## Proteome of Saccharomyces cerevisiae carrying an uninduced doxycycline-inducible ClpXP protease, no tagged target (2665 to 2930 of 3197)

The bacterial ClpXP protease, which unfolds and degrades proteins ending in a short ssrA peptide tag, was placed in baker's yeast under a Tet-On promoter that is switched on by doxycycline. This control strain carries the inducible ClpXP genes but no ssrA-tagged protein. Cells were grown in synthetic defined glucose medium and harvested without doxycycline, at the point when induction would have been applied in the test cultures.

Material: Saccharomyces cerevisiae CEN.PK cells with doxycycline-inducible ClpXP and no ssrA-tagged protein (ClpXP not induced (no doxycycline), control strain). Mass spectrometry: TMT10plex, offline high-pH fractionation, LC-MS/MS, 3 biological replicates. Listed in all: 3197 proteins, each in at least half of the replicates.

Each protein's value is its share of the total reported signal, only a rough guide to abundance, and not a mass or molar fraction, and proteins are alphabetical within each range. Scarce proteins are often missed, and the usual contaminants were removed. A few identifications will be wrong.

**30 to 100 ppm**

| gene name | accession | protein name |
| --- | --- | --- |
| AIM46 | P38885 | Altered inheritance of mitochondria protein 46, mitochondrial |
| ARO80 | Q04052 | Transcriptional activator ARO80 |
| ARP8 | Q12386 | Actin-like protein ARP8 |
| BRR6 | P53062 | Nucleus export protein BRR6 |
| CAB1 | Q04430 | Pantothenate kinase CAB1 |
| CAF120 | P53836 | CCR4-NOT transcriptional complex subunit CAF120 |
| CBF2 | P32504 | Centromere DNA-binding protein complex CBF3 subunit A |
| CBT1 | P36038 | Cytochrome b termination protein 1 |
| CDC13 | P32797 | Cell division control protein 13 |
| CMD1 | P06787 | Calmodulin |
| CYT1 | P07143 | Cytochrome c1, heme protein, mitochondrial |
| DIA2 | Q08496 | Protein DIA2 |
| EAR1 | Q03212 | Protein EAR1 |
| ERG7 | P38604 | Lanosterol synthase ERG7 |
| EUC1 | Q04461 | Transcription factor-like protein EUC1 |
| FCP1 | Q03254 | RNA polymerase II subunit A C-terminal domain phosphatase |
| FET4 | P40988 | Low-affinity Fe(2+) transport protein |
| FMP25 | Q08023 | Protein FMP25, mitochondrial |
| HOT13 | P36078 | Helper of Tim protein 13 |
| HUL5 | P53119 | E3 ubiquitin-protein ligase HUL5 |
| ILM1 | P47155 | Protein ILM1 |
| IRC20 | Q06554 | Uncharacterized ATP-dependent helicase IRC20 |
| KKQ8 | P36004 | Probable serine/threonine-protein kinase KKQ8 |
| LCB1 | P25045 | Serine palmitoyltransferase 1 |
| LCD1 | Q04377 | DNA damage checkpoint protein LCD1 |
| MDG1 | P53885 | Signal transduction protein MDG1 |
| MED7 | Q08278 | Mediator of RNA polymerase II transcription subunit 7 |
| MIG2 | P53035 | Regulatory protein MIG2 |
| MKK1 | P32490 | MAP kinase kinase MKK1/SSP32 |
| MPO1 | P25338 | 2-hydroxy-palmitic acid dioxygenase MPO1 |
| MRPL15 | P36523 | Large ribosomal subunit protein mL57 |
| MSP1 | P28737 | Outer mitochondrial transmembrane helix translocase |
| NUR1 | Q12066 | Nuclear rim protein 1 |
| NUS1 | Q12063 | Dehydrodolichyl diphosphate synthase complex subunit NUS1 |
| OAF3 | P36023 | Oleate activated transcription factor 3 |
| OPY1 | P38271 | Pleckstrin homology domain protein OPY1 |
| PAA1 | Q12447 | Polyamine N-acetyltransferase 1 |
| PAF1 | P38351 | RNA polymerase II-associated protein 1 |
| PBN1 | P25580 | Protein PBN1 |
| PCK1 | P10963 | Phosphoenolpyruvate carboxykinase (ATP) |
| PDB1 | P32473 | Pyruvate dehydrogenase E1 component subunit beta, mitochondrial |
| PFA4 | Q12006 | Palmitoyltransferase PFA4 |
| PFY1 | P07274 | Profilin |
| PKP1 | P40530 | [Pyruvate dehydrogenase (acetyl-transferring)] kinase 1, mitochondrial |
| POF1 | P25576 | Nicotinamide mononucleotide adenylyltransferase |
| POL32 | P47110 | DNA polymerase delta subunit 3 |
| PPA2 | P28239 | Inorganic pyrophosphatase, mitochondrial |
| PPM1 | Q04081 | Leucine carboxyl methyltransferase 1 |
| PPS1 | P38148 | Dual specificity protein phosphatase PPS1 |
| PSK1 | P31374 | Serine/threonine-protein kinase PSK1 |
| RPB3 | P16370 | DNA-directed RNA polymerase II subunit RPB3 |
| RRP42 | Q12277 | Exosome complex component RRP42 |
| RSM10 | Q03201 | Small ribosomal subunit protein uS10m |
| RSM24 | Q03976 | Small ribosomal subunit protein mS35 |
| RSR1 | P13856 | Ras-related protein RSR1 |
| SAD1 | P43589 | Pre-mRNA-splicing factor SAD1 |
| SAM50 | P53969 | Sorting assembly machinery 50 kDa subunit |
| SBE22 | P38814 | Protein SBE22 |
| SIW14 | P53965 | Inositol diphosphatase SIW14 |
| SMD1 | Q02260 | Small nuclear ribonucleoprotein Sm D1 |
| SNU13 | P39990 | 13 kDa ribonucleoprotein-associated protein |
| SPC105 | P53148 | Outer kinetochore KNL1 complex subunit SPC105 |
| SPP1 | Q03012 | COMPASS component SPP1 |
| SPT3 | P06844 | SAGA complex subunit SPT3 |
| SRO77 | P38163 | Lethal(2) giant larvae protein homolog SRO77 |
| SSA1 | P10591 | Heat shock protein SSA1 |
| SUR1 | P33300 | Mannosyl phosphorylinositol ceramide synthase SUR1 |
| TGL5 | Q12043 | Triacylglycerol lipase 5 |
| TRX1 | P22217 | Thioredoxin-1 |
| UBP16 | Q02863 | Ubiquitin carboxyl-terminal hydrolase 16 |
| UGO1 | Q03327 | Mitochondrial fusion and transport protein UGO1 |
| UNG1 | P12887 | Uracil-DNA glycosylase |
| VNX1 | P42839 | Low affinity vacuolar monovalent cation/H(+) antiporter |
| VPS21 | P36017 | Vacuolar protein sorting-associated protein 21 |
| VPS64 | Q03944 | Vacuolar protein sorting-associated protein 64 |
| YFR045W | P43617 | Uncharacterized mitochondrial carrier YFR045W |
| YGR237C | P50089 | Uncharacterized protein YGR237C |
| YJR098C | P47139 | Uncharacterized protein YJR098C |
| YKU70 | P32807 | ATP-dependent DNA helicase II subunit 1 |
| YLR177W | Q06251 | Uncharacterized protein YLR177W |
| YOL036W | Q08206 | Uncharacterized protein YOL036W |
| YPL109C | Q02981 | ABC1 family protein YPL109C, mitochondrial |

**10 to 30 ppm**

| symbol | accession | protein |
| --- | --- | --- |
| ADI1 | Q03677 | Acireductone dioxygenase |
| AI2 | P03876 | Putative COX1/OXI3 intron 2 protein |
| ALT2 | P52892 | Inactive alanine aminotransferase |
| ALY1 | P36117 | Arrestin-related trafficking adapter 6 |
| APC4 | Q04601 | Anaphase-promoting complex subunit 4 |
| APT1 | P49435 | Adenine phosphoribosyltransferase 1 |
| ARD1 | P07347 | N-terminal acetyltransferase A complex catalytic subunit ARD1 |
| ARI1 | P53111 | NADPH-dependent aldehyde reductase ARI1 |
| ARP2 | P32381 | Actin-related protein 2 |
| ARP6 | Q12509 | Actin-like protein ARP6 |
| ART10 | P18634 | Arrestin-related trafficking adapter 10 |
| ATF2 | P53296 | Alcohol O-acetyltransferase 2 |
| ATG2 | P53855 | Autophagy-related protein 2 |
| ATP18 | P81450 | ATP synthase subunit J, mitochondrial |
| AZF1 | P41696 | Transcription factor AZF1 |
| BAP3 | P41815 | Valine amino-acid permease |
| BMT2 | P38278 | 25S rRNA (adenine(2142)-N(1))-methyltransferase |
| BSP1 | Q06604 | F-actin capping regulator BSP1 |
| BST1 | P43571 | GPI inositol-deacylase |
| BUB2 | P26448 | Mitotic check point protein BUB2 |
| BUD31 | P25337 | Pre-mRNA-splicing factor BUD31 |
| BXI1 | P48558 | Bax inhibitor 1 |
| BYE1 | P36106 | Transcription factor BYE1 |
| CCL1 | P37366 | Cyclin CCL1 |
| CDC15 | P27636 | Cell division control protein 15 |
| CDC7 | P06243 | Cell division control protein 7 |
| CHZ1 | P40019 | Histone H2A.Z-specific chaperone CHZ1 |
| CNA1 | P23287 | Serine/threonine-protein phosphatase 2B catalytic subunit A1 |
| CPD1 | P53314 | 2',3'-cyclic-nucleotide 3'-phosphodiesterase |
| CSS1 | P40442 | Secreted protein CSS1 |
| CST6 | P40535 | ATF/CREB activator 2 |
| CTF19 | Q02732 | Inner kinetochore subunit CTF19 |
| CWC25 | P53854 | Pre-mRNA-splicing factor CWC25 |
| DBP1 | P24784 | ATP-dependent RNA helicase DBP1 |
| DCS2 | Q12123 | Inactive diphosphatase DCS2 |
| DCW1 | P36091 | Mannan endo-1,6-alpha-mannosidase DCW1 |
| DSS4 | P32601 | Protein DSS4 |
| EAF1 | Q06337 | Chromatin modification-related protein EAF1 |
| EKI1 | Q03764 | Ethanolamine kinase |
| EXG2 | P52911 | Glucan 1,3-beta-glucosidase 2 |
| EXO70 | P19658 | Exocyst complex component EXO70 |
| FCY1 | Q12178 | Cytosine deaminase |
| FMO1 | P38866 | Thiol-specific monooxygenase |
| FRE5 | Q08908 | Ferric reductase transmembrane component 5 |
| GCR1 | P07261 | Glycolytic genes transcriptional activator GCR1 |
| GLC3 | P32775 | 1,4-alpha-glucan-branching enzyme |
| GOR1 | P53839 | Glyoxylate reductase 1 |
| GPI11 | Q06636 | Glycosylphosphatidylinositol anchor biosynthesis protein 11 |
| GYP1 | Q08484 | GTPase-activating protein GYP1 |
| GYP5 | Q12344 | GTPase-activating protein GYP5 |
| GYP6 | P32806 | GTPase-activating protein GYP6 |
| HDA3 | Q06623 | HDA1 complex subunit 3 |
| HER1 | Q12276 | HMG2-induced ER-remodeling protein 1 |
| HFI1 | Q12060 | SAGA complex subunit HFI1 |
| HRD1 | Q08109 | ERAD-associated E3 ubiquitin-protein ligase HRD1 |
| HSP30 | P25619 | 30 kDa heat shock protein |
| HSP42 | Q12329 | Heat shock protein 42 |
| HUA2 | Q12134 | Protein HUA2 |
| IFH1 | P39520 | Protein IFH1 |
| IGO1 | P53897 | mRNA stability protein IGO1 |
| INN1 | P53901 | Ingression protein 1 |
| IRC19 | Q07843 | Increased recombination centers protein 19 |
| KCH1 | P47114 | Low affinity K(+) transporter 1 |
| KEX1 | P09620 | Pheromone-processing carboxypeptidase KEX1 |
| KEX2 | P13134 | Kexin |
| KIP3 | P53086 | Kinesin-like protein KIP3 |
| KRE5 | P22023 | Killer toxin-resistance protein 5 |
| KTR4 | P38131 | Probable mannosyltransferase KTR4 |
| LCB5 | Q06147 | Sphingoid long chain base kinase 5 |
| LCL3 | P53153 | Probable endonuclease LCL3 |
| LIP2 | Q06005 | Octanoyltransferase, mitochondrial |
| LSB6 | P42951 | Phosphatidylinositol 4-kinase LSB6 |
| MBA1 | P38300 | Inner membrane mitoribosome receptor MBA1, mitochondrial |
| MDV1 | P47025 | Mitochondrial division protein 1 |
| MEF2 | P39677 | Ribosome-releasing factor 2, mitochondrial |
| MET1 | P36150 | Uroporphyrinogen-III C-methyltransferase |
| MET28 | P40573 | Transcriptional activator of sulfur metabolism MET28 |
| MET4 | P32389 | Transcriptional activator of sulfur metabolism MET4 |
| MIC12 | P38341 | MICOS complex subunit MIC12 |
| MME1 | Q03829 | Mitochondrial magnesium exporter 1 |
| MRS1 | P07266 | Mitochondrial RNA-splicing protein MRS1 |
| MSB4 | Q12317 | GTPase-activating protein MSB4 |
| MSC1 | Q03104 | Meiotic sister chromatid recombination protein 1 |
| MSC3 | Q05812 | Meiotic sister-chromatid recombination protein 3 |
| MSE1 | P48525 | Glutamate--tRNA ligase, mitochondrial |
| MUD2 | P36084 | Splicing factor MUD2 |
| NCB2 | Q92317 | Negative cofactor 2 complex subunit beta |
| NCS6 | P53088 | Cytoplasmic tRNA 2-thiolation protein 1 |
| NKP1 | Q12493 | Inner kinetochore subunit NKP1 |
| NPL4 | P33755 | Nuclear protein localization protein 4 |
| NUP84 | P52891 | Nucleoporin NUP84 |
| OCA6 | Q12454 | Putative tyrosine-protein phosphatase OCA6 |
| PCP1 | P53259 | Rhomboid protein 1, mitochondrial |
| PET191 | Q02772 | Mitochondrial protein PET191 |
| PEX6 | P33760 | Peroxisomal ATPase PEX6 |
| PHB1 | P40961 | Prohibitin-1 |
| PHR1 | P05066 | Deoxyribodipyrimidine photo-lyase, mitochondrial |
| PKH2 | Q12236 | Serine/threonine-protein kinase PKH2 |
| PMU1 | P36069 | Probable phosphoglycerate mutase PMU1 |
| PNC1 | P53184 | Nicotinamidase |
| PRP22 | P24384 | Pre-mRNA-splicing factor ATP-dependent RNA helicase PRP22 |
| PRP31 | P49704 | Pre-mRNA-processing factor 31 |
| PRY2 | P36110 | Protein PRY2 |
| PST2 | Q12335 | Protoplast secreted protein 2 |
| PTR3 | P43606 | SPS-sensor component PTR3 |
| RAD1 | P06777 | DNA repair protein RAD1 |
| RFM1 | Q12192 | Repression factor of MSEs protein 1 |
| RGI1 | P40043 | Respiratory growth induced protein 1 |
| RHO4 | Q00246 | GTP-binding protein RHO4 |
| RHO5 | P53879 | GTP-binding protein RHO5 |
| RIB5 | P38145 | Riboflavin synthase |
| RIM8 | P53179 | pH-response regulator protein palF/RIM8 |
| RMD1 | Q03441 | Sporulation protein RMD1 |
| RMI1 | Q02685 | RecQ-mediated genome instability protein 1 |
| RPI1 | P23250 | Negative RAS protein regulator protein |
| RRB1 | Q04225 | Ribosome assembly protein RRB1 |
| RRD2 | Q12461 | Serine/threonine-protein phosphatase 2A activator 2 |
| RRG1 | Q12167 | Required for respiratory growth protein 1, mitochondrial |
| RRG9 | P40156 | Required for respiratory growth protein 9, mitochondrial |
| RRP43 | P25359 | Exosome complex component RRP43 |
| RRP46 | P53256 | Exosome complex component RRP46 |
| RTC5 | Q12108 | Restriction of telomere capping protein 5 |
| SCO2 | P38072 | Protein SCO2, mitochondrial |
| SCS2 | P40075 | Vesicle-associated membrane protein-associated protein SCS2 |
| SCS3 | P53012 | Acyl-coenzyme A diphosphatase SCS3 |
| SDS23 | P53172 | Protein SDS23 |
| SEC59 | P20048 | Dolichol kinase |
| SEC9 | P40357 | Protein transport protein SEC9 |
| SEI1 | Q06058 | Seipin |
| SEN54 | Q02825 | tRNA-splicing endonuclease subunit SEN54 |
| SIR4 | P11978 | Regulatory protein SIR4 |
| SKI7 | Q08491 | Superkiller protein 7 |
| SNF4 | P12904 | 5'-AMP-activated protein kinase subunit gamma |
| SPP382 | Q06411 | Pre-mRNA-splicing factor SPP382 |
| SPT10 | P35208 | Protein SPT10 |
| SRF1 | Q12516 | Regulator of phospholipase D SRF1 |
| STR2 | P47164 | Cystathionine gamma-synthase |
| SYF1 | Q04048 | Pre-mRNA-splicing factor SYF1 |
| SYP1 | P25623 | Suppressor of yeast profilin deletion |
| TAD3 | Q9URQ3 | tRNA-specific adenosine deaminase subunit TAD3 |
| TAT2 | P38967 | Tryptophan permease |
| TFB6 | Q08816 | General transcription and DNA repair factor IIH subunit TFB6 |
| TFS1 | P14306 | Carboxypeptidase Y inhibitor |
| TLG1 | Q03322 | t-SNARE affecting a late Golgi compartment protein 1 |
| TMN2 | Q04562 | Transmembrane 9 superfamily member 2 |
| TOD6 | P34219 | Transcriptional regulatory protein TOD6 |
| TPT1 | Q12272 | tRNA 2'-phosphotransferase |
| TRI1 | Q05024 | Protein TRI1 |
| TRR2 | P38816 | Thioredoxin reductase 2, mitochondrial |
| TRS23 | Q03784 | Trafficking protein particle complex subunit 23 |
| TTI2 | P47168 | TEL2-interacting protein 2 |
| TUS1 | Q06412 | Rho1 guanine nucleotide exchange factor TUS1 |
| UBC4 | P15731 | Ubiquitin-conjugating enzyme E2 4 |
| UBP7 | P40453 | Ubiquitin carboxyl-terminal hydrolase 7 |
| UPC2 | Q12151 | Sterol uptake control protein 2 |
| VAC7 | P53950 | Vacuolar segregation protein 7 |
| VPS53 | P47061 | Vacuolar protein sorting-associated protein 53 |
| VPS71 | Q03433 | Vacuolar protein sorting-associated protein 71 |
| VRG4 | P40107 | GDP-mannose transporter 1 |
| VTA1 | Q06263 | Vacuolar protein sorting-associated protein VTA1 |
| VTH1 | P40438 | VPS10 homolog 1 |
| YBR287W | P38355 | Uncharacterized transporter YBR287W |
| YDL183C | P48569 | Uncharacterized protein YDL183C |
| YDR239C | Q03780 | Uncharacterized protein YDR239C |
| YDR476C | Q03362 | Uncharacterized protein YDR476C |
| YEL1 | P34225 | Guanine-nucleotide exchange factor YEL1 |
| YGL039W | P53183 | Putative uncharacterized oxidoreductase YGL039W |
| YHR078W | P38799 | Uncharacterized protein YHR078W |
| YIL067C | P40514 | Uncharacterized protein YIL067C |
| YIR035C | P40579 | Uncharacterized oxidoreductase YIR035C |
| YJR011C | P47086 | Uncharacterized protein YJR011C |
| YKL033W-A | Q86ZR7 | Probable pseudouridine-5'-phosphatase YKL033W-A |
| YKL075C | P36083 | Uncharacterized protein YKL075C |
| YLR407W | Q06070 | Uncharacterized protein YLR407W |
| YLR413W | Q06689 | Cell membrane protein YLR413W |
| YMR155W | Q03795 | Uncharacterized membrane protein YMR155W |
| YMR196W | Q04336 | Uncharacterized protein YMR196W |
| YMR253C | Q04835 | Uncharacterized membrane protein YMR253C |
| YMR310C | Q04867 | Putative methyltransferase YMR310C |
| YNL035C | P53962 | Uncharacterized WD repeat-containing protein YNL035C |
| YNR034W-A | Q3E841 | Uncharacterized protein YNR034W-A |
| YPK1 | P12688 | Serine/threonine-protein kinase YPK1 |
| ZNG1 | P53729 | Zinc-regulated GTPase metalloprotein activator 1 |
| ZRT1 | P32804 | Zinc-regulated transporter 1 |